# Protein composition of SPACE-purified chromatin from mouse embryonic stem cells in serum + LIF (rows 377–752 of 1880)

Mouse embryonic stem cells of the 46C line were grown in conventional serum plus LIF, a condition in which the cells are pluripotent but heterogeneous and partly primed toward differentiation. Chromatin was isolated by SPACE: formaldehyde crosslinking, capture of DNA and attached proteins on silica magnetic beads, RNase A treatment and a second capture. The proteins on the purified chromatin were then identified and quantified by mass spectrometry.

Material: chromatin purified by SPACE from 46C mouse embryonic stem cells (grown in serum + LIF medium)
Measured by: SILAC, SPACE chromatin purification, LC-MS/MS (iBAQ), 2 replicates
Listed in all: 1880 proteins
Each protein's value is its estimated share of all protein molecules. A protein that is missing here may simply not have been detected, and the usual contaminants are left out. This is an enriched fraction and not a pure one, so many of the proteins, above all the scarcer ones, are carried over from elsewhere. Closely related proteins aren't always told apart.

377. MORC family CW-type zinc finger protein 3 (Morc3)  160 ppm
378. Insulin-like growth factor 2 mRNA-binding protein 1 (Igf2bp1)  160 ppm
379. U1 small nuclear ribonucleoprotein C (Snrpc)  160 ppm
380. Nucleoplasmin-3 (Npm3)  160 ppm
381. Ribosome biogenesis protein BRX1 homolog (Brix1)  160 ppm
382. Probable ATP-dependent RNA helicase DDX27 (Ddx27)  160 ppm
383. YTH domain-containing protein 1 (Ythdc1)  160 ppm
384. Flap endonuclease 1 (Fen1)  160 ppm
385. Mortality factor 4-like protein 2 (Morf4l2)  160 ppm
386. DNA replication licensing factor MCM6 (Mcm6)  160 ppm
387. Serine/threonine-protein phosphatase PP1-alpha catalytic subunit (Ppp1ca)  160 ppm
388. Heterogeneous nuclear ribonucleoproteins C1/C2 (Hnrnpc)  150 ppm
389. Prostaglandin E synthase 3 (Ptges3)  150 ppm
390. Importin subunit alpha-1 (Kpna2)  150 ppm
391. U3 small nucleolar RNA-associated protein 14 homolog A (Utp14a)  150 ppm
392. RuvB-like 2 (Ruvbl2)  150 ppm
393. High mobility group protein B3 (Hmgb3)  150 ppm
394. Small ribosomal subunit protein eS12 (Rps12)  150 ppm
395. Exosome complex exonuclease RRP44 (Dis3)  150 ppm
396. Protein HEXIM1 (Hexim1)  150 ppm
397. WW domain-binding protein 11 (Wbp11)  150 ppm
398. Protein FRG1 (Frg1)  150 ppm
399. Splicing factor 3B subunit 6 (Sf3b6)  150 ppm
400. Small ribosomal subunit protein uS10 (Rps20)  150 ppm
401. Ubiquitin carboxyl-terminal hydrolase 39 (Usp39)  140 ppm
402. ATP-dependent RNA helicase DDX1 (Ddx1)  140 ppm
403. Zinc finger CCCH domain-containing protein 18 (Zc3h18)  140 ppm
404. Large ribosomal subunit protein uL16 (Rpl10/Rpl10l)  140 ppm
405. Origin recognition complex subunit 2 (Orc2)  140 ppm
406. Nucleolysin TIAR (Tial1)  140 ppm
407. ESF1 homolog (Esf1)  140 ppm
408. Probable ATP-dependent RNA helicase DDX56 (Ddx56)  140 ppm
409. Transcription factor SOX-2 (Sox2)  140 ppm
410. U3 small nucleolar RNA-associated protein 15 homolog (Utp15)  140 ppm
411. 14-3-3 protein theta (Ywhaq)  140 ppm
412. ATPase family AAA domain-containing protein 2 (Atad2)  140 ppm
413. Polycomb protein Suz12 (Suz12)  140 ppm
414. Developmental pluripotency-associated protein 4 (Dppa4)  140 ppm
415. Ubiquitin carboxyl-terminal hydrolase 48 (Usp48)  140 ppm
416. Ribosomal RNA processing protein 1 homolog B (Rrp1b)  140 ppm
417. RNA-splicing ligase RtcB homolog (Rtcb)  140 ppm
418. Small ribosomal subunit protein eS24 (Rps24)  140 ppm
419. Histone acetyltransferase KAT7 (Kat7)  140 ppm
420. H/ACA ribonucleoprotein complex subunit DKC1 (Dkc1)  140 ppm
421. DnaJ homolog subfamily C member 9 (Dnajc9)  140 ppm
422. H/ACA ribonucleoprotein complex subunit 1 (Gar1)  130 ppm
423. Nuclear cap-binding protein subunit 3 (Ncbp3)  130 ppm
424. Dynein light chain 1, cytoplasmic (Dynll1)  130 ppm
425. Large ribosomal subunit protein eL28 (Rpl28)  130 ppm
426. KRR1 small subunit processome component homolog (Krr1)  130 ppm
427. RNA-binding protein 28 (Rbm28)  130 ppm
428. Casein kinase II subunit alpha (Csnk2a1)  130 ppm
429. Ribosome biogenesis protein NSA2 homolog (Nsa2)  130 ppm
430. Protein MAK16 homolog (Mak16)  130 ppm
431. YLP motif-containing protein 1 (Ylpm1)  130 ppm
432. RRP12-like protein (Rrp12)  130 ppm
433. Large ribosomal subunit protein uL5 (Rpl11)  130 ppm
434. Ribosomal RNA small subunit methyltransferase NEP1 (Emg1)  130 ppm
435. Nuclear autoantigenic sperm protein (Nasp)  130 ppm
436. Zinc finger protein 593 (Znf593)  130 ppm
437. Ribosomal RNA processing protein 36 homolog (Rrp36)  130 ppm
438. mRNA turnover protein 4 homolog (Mrto4)  130 ppm
439. Histone-lysine N-methyltransferase EZH2 (Ezh2)  130 ppm
440. Histone-lysine N-methyltransferase, H3 lysine-36 specific (Nsd1)  130 ppm
441. Protein Jade-1 (Jade1)  120 ppm
442. Ribosome production factor 2 homolog (Rpf2)  120 ppm
443. Protein phosphatase 1G (Ppm1g)  120 ppm
444. Small ribosomal subunit protein uS3 (Rps3)  120 ppm
445. Kinesin-like protein KIFC1 (Kifc1)  120 ppm
446. Leucine-rich repeat and WD repeat-containing protein 1 (LRWD1)  120 ppm
447. Small ribosomal subunit protein uS15 (Rps13)  120 ppm
448. Transcription factor Sp1 (Sp1)  120 ppm
449. Zinc finger protein 512 (Znf512)  120 ppm
450. Small ribosomal subunit protein eS26 (Rps26)  120 ppm
451. DNA ligase 1 (Lig1)  120 ppm
452. THUMP domain-containing protein 1 (Thumpd1)  120 ppm
453. SWI/SNF-related matrix-associated actin-dependent regulator of chromatin subfamily A member 4 (Smarca4)  120 ppm
454. Creatine kinase B-type (Ckb)  120 ppm
455. Nuclear valosin-containing protein-like (Nvl)  120 ppm
456. U4/U6 small nuclear ribonucleoprotein Prp31 (Prpf31)  120 ppm
457. Pre-mRNA-splicing factor CWC22 homolog (Cwc22)  120 ppm
458. U4/U6 small nuclear ribonucleoprotein Prp4 (Prpf4)  120 ppm
459. Large ribosomal subunit protein eL34 (Rpl34)  120 ppm
460. Small nuclear ribonucleoprotein G (Snrpg)  120 ppm
461. Anillin (Anln)  120 ppm
462. Large ribosomal subunit protein uL24 (Rpl26)  120 ppm
463. Soluble lamin-associated protein of 75 kDa (Fam169a)  120 ppm
464. Spermatid perinuclear RNA-binding protein (Strbp)  120 ppm
465. Something about silencing protein 10 (Utp3)  120 ppm
466. Nucleolar protein 14 (Nop14)  120 ppm
467. Y-box-binding protein 1 (Ybx1)  110 ppm
468. Activity-dependent neuroprotector homeobox protein (Adnp)  110 ppm
469. Histone deacetylase 1 (Hdac1)  110 ppm
470. Pleiotropic regulator 1 (Plrg1)  110 ppm
471. Kinesin-like protein KIF20A (Kif20a)  110 ppm
472. Pre-mRNA-splicing regulator WTAP (Wtap)  110 ppm
473. General transcription factor IIE subunit 2 (Gtf2e2)  110 ppm
474. Lysine-specific demethylase 5B (Kdm5b)  110 ppm
475. CGG triplet repeat-binding protein 1 (Cggbp1)  110 ppm
476. PH-interacting protein (Phip)  110 ppm
477. A-kinase anchor protein 8-like (Akap8l)  110 ppm
478. Small subunit processome component 20 homolog (Utp20)  110 ppm
479. Abasic site processing protein HMCES (Hmces)  110 ppm
480. Mitotic checkpoint protein BUB3 (Bub3)  110 ppm
481. Dr1-associated corepressor (Drap1)  110 ppm
482. RNA cytidine acetyltransferase (Nat10)  110 ppm
483. Ras GTPase-activating protein-binding protein 1 (G3bp1)  110 ppm
484. Paired amphipathic helix protein Sin3a (Sin3a)  110 ppm
485. Protein LLP homolog (Llph)  110 ppm, detected in 1 of 2
486. Zinc finger protein 428 (Znf428)  110 ppm
487. WD repeat-containing protein 43 (Wdr43)  110 ppm
488. Ribosome biogenesis protein BOP1 (Bop1)  110 ppm
489. Pyruvate kinase PKM (Pkm)  110 ppm
490. Large ribosomal subunit protein uL30-like 1 (Rpl7l1)  110 ppm
491. U1 small nuclear ribonucleoprotein A (Snrpa)  110 ppm
492. Zinc finger protein 281 (Znf281)  110 ppm
493. Small ribosomal subunit protein uS7 (Rps5)  110 ppm
494. Probable ATP-dependent RNA helicase DDX47 (Ddx47)  110 ppm
495. Pre-mRNA-splicing factor RBM22 (Rbm22)  100 ppm
496. SWI/SNF-related matrix-associated actin-dependent regulator of chromatin subfamily A containing DEAD/H box 1 (Smarcad1)  100 ppm
497. Structural maintenance of chromosomes flexible hinge domain-containing protein 1 (Smchd1)  100 ppm
498. Nitric oxide synthase-interacting protein (Nosip)  100 ppm
499. Large ribosomal subunit protein eL21 (Rpl21)  100 ppm
500. RNA polymerase-associated protein CTR9 homolog (Ctr9)  100 ppm
501. Peptidyl-prolyl cis-trans isomerase NIMA-interacting 1 (Pin1)  100 ppm
502. 17S U2 SnRNP complex component HTATSF1 (Htatsf1)  100 ppm
503. LINE-1 retrotransposable element ORF1 protein (Lire1)  100 ppm
504. Peptidylprolyl isomerase domain and WD repeat-containing protein 1 (Ppwd1)  100 ppm
505. General transcription factor IIE subunit 1 (Gtf2e1)  100 ppm
506. Polyadenylate-binding protein 1 (Pabpc1)  100 ppm
507. Peptidyl-prolyl cis-trans isomerase NIMA-interacting 4 (Pin4)  100 ppm
508. MORF4 family-associated protein 1 (Mrfap1)  100 ppm
509. Sister chromatid cohesion protein PDS5 homolog B (Pds5b)  100 ppm
510. Tubulin beta-5 chain (Tubb5)  100 ppm
511. Lysine-rich nucleolar protein 1 (Knop1)  99 ppm
512. DnaJ homolog subfamily A member 1 (Dnaja1)  98 ppm
513. Phosphatidylethanolamine-binding protein 1 (Pebp1)  98 ppm
514. Cyclin-dependent kinase 12 (Cdk12)  98 ppm
515. Destrin (Dstn)  98 ppm
516. Phosphoglycerate mutase 1 (Pgam1)  97 ppm
517. Transcription factor BTF3 (Btf3)  96 ppm
518. Parafibromin (Cdc73)  96 ppm
519. Exosome RNA helicase MTR4 (Mtrex)  96 ppm
520. Suppressor of SWI4 1 homolog (Ppan)  96 ppm
521. Cold-inducible RNA-binding protein (Cirbp)  95 ppm
522. Ribonuclease inhibitor (Rnh1)  95 ppm
523. Spindlin-1 (Spin1)  95 ppm
524. Spliceosome-associated protein CWC27 homolog (Cwc27)  95 ppm
525. Prelamin-A/C (Lmna)  95 ppm
526. Heat shock protein beta-1 (Hspb1)  94 ppm
527. Kinesin-like protein KIF20B (Kif20b)  93 ppm
528. RING1 and YY1-binding protein (Rybp)  93 ppm
529. Zinc finger and SCAN domain-containing protein 10 (Zscan10)  93 ppm
530. Apoptosis-enhancing nuclease (Aen)  92 ppm
531. WD repeat-containing protein 46 (Wdr46)  92 ppm
532. Histone-binding protein RBBP4 (Rbbp4)  92 ppm
533. DBIRD complex subunit ZNF326 (Znf326)  91 ppm
534. Bromodomain-containing protein 4 (Brd4)  91 ppm
535. Lamin-B2 (Lmnb2)  91 ppm
536. Transcriptional repressor p66 alpha (Gatad2a)  90 ppm
537. Thioredoxin-like protein 1 (Txnl1)  90 ppm
538. WD repeat-containing protein 82 (Wdr82)  90 ppm
539. Transcription elongation factor A protein 3 (Tcea3)  89 ppm
540. RNA-binding protein 5 (Rbm5)  88 ppm
541. DNA damage-binding protein 1 (Ddb1)  88 ppm
542. Small ribosomal subunit protein RACK1 (Rack1)  88 ppm
543. Chromatin modification-related protein MEAF6 (Meaf6)  88 ppm
544. Cysteine-rich protein 2 (Crip2)  88 ppm
545. Large ribosomal subunit protein eL20 (Rpl18a)  88 ppm
546. Beta-catenin-like protein 1 (Ctnnbl1)  87 ppm
547. Surfeit locus protein 6 (Surf6)  87 ppm
548. Poly(rC)-binding protein 2 (Pcbp2)  87 ppm
549. Transcriptional regulator ATRX (Atrx)  86 ppm
550. DDB1- and CUL4-associated factor 13 (Dcaf13)  86 ppm
551. Adenylyltransferase and sulfurtransferase MOCS3 (Mocs3)  86 ppm
552. Transcription intermediary factor 1-alpha (Trim24)  86 ppm
553. Pre-mRNA-processing factor 17 (Cdc40)  85 ppm
554. Cullin-4B (Cul4b)  84 ppm
555. WD repeat-containing protein 3 (Wdr3)  84 ppm
556. RNA-binding protein PNO1 (Pno1)  84 ppm
557. Nucleolar complex protein 2 homolog (Noc2l)  83 ppm
558. Small ribosomal subunit protein eS7 (Rps7)  83 ppm
559. Transcriptional repressor protein YY1 (Yy1)  82 ppm
560. 40S small subunit processome assembly factor 1 (Fsaf1)  81 ppm
561. Transcriptional repressor p66-beta (Gatad2b)  79 ppm
562. Cleavage stimulation factor subunit 3 (Cstf3)  78 ppm
563. SIN3-HDAC complex-associated factor (Sinhcaf)  78 ppm
564. Tubulin beta-4B chain (Tubb4b/Tubb4a)  77 ppm
565. Splicing factor 3A subunit 2 (Sf3a2)  77 ppm
566. Protein CMSS1 (Cmss1)  77 ppm
567. pre-mRNA 3' end processing protein WDR33 (Wdr33)  77 ppm
568. Symplekin (Sympk)  76 ppm
569. Zinc finger MYM-type protein 4 (Zmym4)  76 ppm
570. Myelin expression factor 2 (Myef2)  76 ppm
571. E3 ubiquitin-protein ligase RING2 (Rnf2)  75 ppm
572. Ribosome biogenesis protein NOP53 (Nop53)  75 ppm
573. U6 snRNA-associated Sm-like protein LSm4 (Lsm4)  75 ppm
574. Crooked neck-like protein 1 (Crnkl1)  75 ppm
575. General transcription factor II-I (Gtf2i)  75 ppm
576. Leucine-rich repeat-containing protein 59 (Lrrc59)  74 ppm
577. Serine/threonine-protein phosphatase PP1-gamma catalytic subunit (Ppp1cc)  74 ppm
578. H/ACA ribonucleoprotein complex non-core subunit NAF1 (Naf1)  74 ppm
579. p21-activated protein kinase-interacting protein 1 (Pak1ip1)  74 ppm
580. Zinc finger CCCH domain-containing protein 4 (Zc3h4)  74 ppm
581. RNA polymerase-associated protein RTF1 homolog (Rtf1)  73 ppm
582. U3 small nucleolar RNA-associated protein 18 homolog (Utp18)  73 ppm
583. Protein prune homolog 2 (Prune2)  73 ppm
584. 18S rRNA (guanine-N(7))-methyltransferase (Bud23)  73 ppm
585. Nuclear pore complex protein Nup50 (Nup50)  73 ppm
586. E3 ubiquitin-protein ligase RBBP6 (Rbbp6)  73 ppm
587. Low molecular weight phosphotyrosine protein phosphatase (Acp1)  73 ppm
588. Histone acetyltransferase type B catalytic subunit (Hat1)  72 ppm
589. Protein BUD31 homolog (Bud31)  72 ppm
590. Calcyclin-binding protein (Cacybp)  71 ppm
591. Exosome complex component RRP40 (Exosc3)  71 ppm
592. Bystin (Bysl)  71 ppm
593. Zinc finger protein ubi-d4 (Dpf2)  71 ppm
594. Stress-induced-phosphoprotein 1 (Stip1)  70 ppm
595. HIRA-interacting protein 3 (Hirip3)  70 ppm
596. Elongation factor 1-beta (Eef1b)  70 ppm
597. Uridine phosphorylase 1 (Upp1)  70 ppm
598. RNA-binding protein 34 (Rbm34)  69 ppm
599. DNA-directed RNA polymerase I subunit RPA34 (Polr1g)  69 ppm
600. PRKR-interacting protein 1 (Prkrip1)  69 ppm
601. Inhibitor of growth protein 5 (Ing5)  69 ppm
602. U2 small nuclear ribonucleoprotein B'' (Snrpb2)  68 ppm
603. Arginine/serine-rich protein PNISR (Pnisr)  68 ppm
604. Ribosome biogenesis protein SLX9 homolog (Slx9)  68 ppm
605. Origin recognition complex subunit 5 (Orc5)  68 ppm
606. Small ribosomal subunit protein uS13 (Rps18)  68 ppm
607. CD2 antigen cytoplasmic tail-binding protein 2 (Cd2bp2)  68 ppm
608. Exportin-5 (Xpo5)  67 ppm
609. Peptidyl-prolyl cis-trans isomerase-like 1 (Ppil1)  67 ppm
610. Myc-associated zinc finger protein (Maz)  67 ppm
611. Nucleolar GTP-binding protein 2 (Gnl2)  67 ppm
612. Protein AATF (Aatf)  67 ppm
613. RNA-binding protein 42 (Rbm42)  67 ppm
614. Death-inducer obliterator 1 (Dido1)  67 ppm
615. CCAAT/enhancer-binding protein zeta (Cebpz)  67 ppm
616. Cleavage and polyadenylation specificity factor subunit 5 (Nudt21)  66 ppm
617. Guanine nucleotide-binding protein-like 3-like protein (Gnl3l)  66 ppm
618. Nucleoside diphosphate kinase B (Nme2/Nme1)  66 ppm
619. Nuclear speckle splicing regulatory protein 1 (Nsrp1)  66 ppm
620. rRNA-processing protein FCF1 homolog (Fcf1)  66 ppm
621. Hepatoma-derived growth factor-related protein 3 (Hdgfl3)  65 ppm
622. La-related protein 7 (Larp7)  65 ppm
623. Aldo-keto reductase family 1 member B1 (Akr1b1)  65 ppm
624. Nucleolar complex protein 4 homolog (Noc4l)  64 ppm
625. Serine/Arginine-related protein 53 (Rsrc1)  64 ppm
626. Polypyrimidine tract-binding protein 3 (Ptbp3)  64 ppm
627. rRNA-processing protein UTP23 homolog (Utp23)  62 ppm
628. Methyl-CpG-binding domain protein 3 (Mbd3)  62 ppm
629. Nucleus accumbens-associated protein 1 (Nacc1)  62 ppm
630. Nuclear receptor subfamily 0 group B member 1 (Nr0b1)  62 ppm
631. Casein kinase II subunit beta (Csnk2b)  62 ppm
632. Kinesin-like protein KIF2C (Kif2c)  62 ppm
633. Cholesin (Chlsn)  61 ppm
634. Cullin-associated NEDD8-dissociated protein 1 (Cand1)  61 ppm
635. 60S ribosome subunit biogenesis protein NIP7 homolog (Nip7)  61 ppm
636. Actin-like protein 6A (Actl6a)  61 ppm
637. Chromosome-associated kinesin KIF4 (Kif4)  61 ppm
638. Cohesin subunit SA-1 (Stag1)  61 ppm
639. Ubiquitin-conjugating enzyme E2 L3 (Ube2l3)  61 ppm
640. Cell division cycle-associated protein 7 (Cdca7)  60 ppm
641. Transportin-1 (Tnpo1)  60 ppm
642. Pre-mRNA-splicing factor CWC25 homolog (Cwc25)  59 ppm
643. Zinc finger protein 296 (Znf296)  59 ppm
644. SR-related and CTD-associated factor 4 (Scaf4)  59 ppm
645. U2 snRNP-associated SURP motif-containing protein (U2surp)  59 ppm
646. Homeobox protein NANOG (Nanog)  59 ppm
647. Periodic tryptophan protein 2 homolog (Pwp2)  58 ppm
648. Set1/Ash2 histone methyltransferase complex subunit ASH2 (Ash2l)  58 ppm
649. Telomeric repeat-binding factor 1 (Terf1)  57 ppm
650. Zinc finger protein 462 (Znf462)  57 ppm
651. DBF4-type zinc finger-containing protein 2 homolog (Zdbf2)  56 ppm
652. Coiled-coil-helix-coiled-coil-helix domain-containing protein 2 (Chchd2)  56 ppm
653. CCHC-type zinc finger nucleic acid binding protein (Cnbp)  56 ppm
654. Protein KRI1 homolog (Kri1)  56 ppm
655. BCLAF1 and THRAP3 family member 3 (Bclaf3)  56 ppm
656. E3 ubiquitin-protein ligase TRIM33 (Trim33)  55 ppm
657. Selenoprotein H (Selenoh)  55 ppm
658. Probable ATP-dependent RNA helicase DDX41 (Ddx41)  55 ppm
659. Zinc finger protein 106 (Znf106)  54 ppm
660. Cleavage stimulation factor subunit 2 (Cstf2)  54 ppm
661. Eukaryotic translation initiation factor 4B (Eif4b)  54 ppm
662. NEDD8-conjugating enzyme Ubc12 (Ube2m)  53 ppm
663. Bromodomain adjacent to zinc finger domain protein 1A (Baz1a)  53 ppm
664. Glutamate-rich WD repeat-containing protein 1 (Grwd1)  53 ppm
665. Cyclin-L1 (Ccnl1)  53 ppm
666. Transcription factor Gibbin (Ahdc1)  53 ppm
667. Host cell factor 1 (Hcfc1)  52 ppm
668. RNA 3'-terminal phosphate cyclase-like protein (Rcl1)  52 ppm
669. Large ribosomal subunit protein eL36 (Rpl36)  52 ppm
670. Heat shock 70 kDa protein 4 (Hspa4)  52 ppm
671. UAP56-interacting factor (Fyttd1)  52 ppm
672. Peptidyl-prolyl cis-trans isomerase FKBP3 (Fkbp3)  52 ppm
673. Metastasis-associated protein MTA2 (Mta2)  51 ppm
674. Interferon-stimulated 20 kDa exonuclease-like 2 (Isg20l2)  51 ppm
675. Serine/threonine-protein phosphatase 1 regulatory subunit 10 (Ppp1r10)  51 ppm
676. Nucleolar protein 8 (Nol8)  51 ppm
677. Nucleolar protein 10 (Nol10)  50 ppm
678. Adenosylhomocysteinase (Ahcy)  50 ppm
679. Cleavage and polyadenylation specificity factor subunit 2 (Cpsf2)  50 ppm
680. Coilin (Coil)  50 ppm
681. Transcription initiation factor IIB (Gtf2b)  50 ppm
682. RNA-binding protein 38 (Rbm38/Rbm24)  49 ppm
683. Large ribosomal subunit protein eL43 (Rpl37a)  49 ppm
684. U3 small nucleolar ribonucleoprotein protein IMP3 (Imp3)  49 ppm
685. Krueppel-like factor 4 (Klf4)  49 ppm
686. Hsc70-interacting protein (St13)  49 ppm
687. Coiled-coil domain-containing protein 137 (Ccdc137)  49 ppm
688. Apoptotic chromatin condensation inducer in the nucleus (Acin1)  49 ppm
689. Splicing factor Cactin (Cactin)  49 ppm
690. Histone acetyltransferase KAT6B (Kat6b)  49 ppm
691. Zinc finger CCCH domain-containing protein 13 (Zc3h13)  48 ppm
692. Superoxide dismutase [Cu-Zn] (Sod1)  48 ppm
693. UPF0688 protein C1orf174 homolog (Q80WR5)  48 ppm
694. ATP-dependent RNA helicase A (Dhx9)  48 ppm
695. Leukocyte receptor cluster member 8 homolog (Leng8)  48 ppm
696. Zinc finger CCHC domain-containing protein 8 (Zcchc8)  47 ppm
697. Zinc finger protein 57 (Zfp57)  47 ppm
698. DNA topoisomerase 2-beta (Top2b)  47 ppm
699. Rab GDP dissociation inhibitor beta (Gdi2)  47 ppm
700. Exosome complex component 10 (Exosc10)  47 ppm
701. T-complex protein 1 subunit alpha (Tcp1)  47 ppm
702. RNA-binding protein 7 (Rbm7)  47 ppm
703. Krueppel-like factor 5 (Klf5)  47 ppm
704. Neuroguidin (Ngdn)  46 ppm
705. tRNA-dihydrouridine(47) synthase [NAD(P)(+)]-like (Dus3l)  46 ppm
706. BEN domain-containing protein 3 (Bend3)  46 ppm
707. Glutaredoxin-3 (Glrx3)  46 ppm
708. Origin recognition complex subunit 4 (Orc4)  46 ppm
709. Ras GTPase-activating protein-binding protein 2 (G3bp2)  46 ppm
710. Tuftelin-interacting protein 11 (Tfip11)  46 ppm
711. SURP and G-patch domain-containing protein 1 (Sugp1)  45 ppm
712. Protein polybromo-1 (Pbrm1)  45 ppm
713. Transcription factor 20 (Tcf20)  45 ppm
714. Nuclear pore complex protein Nup85 (Nup85)  45 ppm
715. Histone deacetylase 2 (Hdac2)  45 ppm
716. Single-stranded DNA-binding protein, mitochondrial (Ssbp1)  45 ppm
717. Heterogeneous nuclear ribonucleoprotein K (Hnrnpk)  45 ppm
718. Probable ribosome biogenesis protein RLP24 (Rsl24d1)  45 ppm
719. Eukaryotic peptide chain release factor subunit 1 (Etf1)  45 ppm
720. M-phase phosphoprotein 8 (Mphosph8)  45 ppm
721. SUMO-activating enzyme subunit 2 (Uba2)  45 ppm
722. ATP-dependent RNA helicase DDX50 (Ddx50)  44 ppm
723. ATP-dependent RNA helicase DDX24 (Ddx24)  44 ppm
724. RNA helicase aquarius (Aqr)  44 ppm
725. Protein TASOR (Tasor)  44 ppm
726. PHD finger protein 14 (Phf14)  44 ppm
727. WD repeat-containing protein 70 (Wdr70)  44 ppm
728. Swi5-dependent recombination DNA repair protein 1 homolog (Sfr1)  44 ppm
729. Phospholipid hydroperoxide glutathione peroxidase GPX4 (Gpx4)  43 ppm
730. WD repeat and HMG-box DNA-binding protein 1 (Wdhd1)  43 ppm
731. WD repeat-containing protein 75 (Wdr75)  43 ppm
732. Splicing regulator SDE2 (Sde2)  43 ppm
733. PHD finger protein 6 (Phf6)  43 ppm
734. CTD small phosphatase-like protein 2 (Ctdspl2)  42 ppm
735. Probable E3 ubiquitin-protein ligase IRF2BPL (Irf2bpl)  42 ppm
736. Sperm-associated antigen 7 (Spag7)  42 ppm
737. Protein FAM50A (Fam50a/Fam50b)  42 ppm
738. Transgelin-2 (Tagln2)  42 ppm
739. RNA exonuclease 4 (Rexo4)  41 ppm
740. Histone-lysine N-methyltransferase EHMT1 (Ehmt1)  41 ppm
741. GMP synthase [glutamine-hydrolyzing] (Gmps)  41 ppm
742. Splicing factor, arginine/serine-rich 19 (Scaf1)  41 ppm
743. Mitotic spindle assembly checkpoint protein MAD1 (Mad1l1)  41 ppm
744. SWI/SNF-related matrix-associated actin-dependent regulator of chromatin subfamily D member 1 (Smarcd1)  41 ppm
745. Sororin (Cdca5)  41 ppm
746. Translationally-controlled tumor protein (Tpt1)  41 ppm
747. Pre-mRNA-splicing factor SYF1 (Xab2)  40 ppm
748. Shugoshin 1 (Sgo1)  40 ppm
749. Shugoshin 2A (Sgo2a)  40 ppm
750. Importin subunit beta-1 (Kpnb1)  40 ppm
751. Eukaryotic translation initiation factor 3 subunit C (Eif3c)  40 ppm
752. Protein FAM98B (Fam98b)  40 ppm